DG O-18:1_18:1

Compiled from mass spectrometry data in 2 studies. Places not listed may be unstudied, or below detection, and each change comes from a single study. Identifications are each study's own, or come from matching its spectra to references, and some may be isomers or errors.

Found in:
* whole body (Haemonchus contortus) — 1 study
* HEK293 cells (Homo sapiens) — 1 study
* C2C12 cells (Mus musculus) — 1 study
* brain (Mus musculus) — 1 study
* feces (Mus musculus) — 1 study